## DG 37:1

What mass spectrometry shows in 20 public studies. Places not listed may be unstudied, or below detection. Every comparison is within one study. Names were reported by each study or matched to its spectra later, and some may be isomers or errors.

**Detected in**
- sciatic nerve (Mus musculus); 3 studies
- kidney (Mus musculus); 2 studies
- blood plasma (Mus musculus); 2 studies
- liver (Mus musculus); 2 studies
- skeletal muscle (Mus musculus); 2 studies
- eggs (Aedes albopictus); 1 study
- Huh7 cells (Homo sapiens); 1 study
- Huh-7 Lok cells (Homo sapiens); 1 study
- blood serum (Homo sapiens); 1 study
- liver (Homo sapiens); 1 study
- prostate (Homo sapiens); 1 study
- retina (Mus musculus); 1 study
- dorsal root ganglion (Mus musculus); 1 study
- macrophages (Mus musculus); 1 study
- epididymal adipose tissue (Mus musculus); 1 study
- cerebral cortex (Mus musculus); 1 study
- cecum (Mus musculus); 1 study
- cecum (Mus musculus with Bacteroides thetaiotaomicron); 1 study
- inguinal adipose tissue (Mus musculus); 1 study
- perigonadal adipose tissue (Mus musculus); 1 study
- blood plasma (Rattus norvegicus); 1 study
- supraspinatus muscle (Rattus norvegicus); 1 study
- distal colon (Rattus norvegicus); 1 study
- colon (Rattus norvegicus); 1 study
- intestinal neoplasm (Rattus norvegicus); 1 study

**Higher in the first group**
- aged (112 weeks) vs young (8 weeks) [cerebral cortex of male C57BL/6J mice]: 3.4x (n=5)
- diet reversal to 10% fat vs continued high-fat diet, at 24 weeks [dorsal root ganglia of male C57BL/6 mice]: 1.6x (n=10)

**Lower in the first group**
- high-fat diet vs control diet, at 24 weeks [dorsal root ganglia of male C57BL/6 mice]: 1.8x (n=10)
- aged (112 weeks) vs young (8 weeks) [liver of male C57BL/6J mice]: 1.7x (n=5)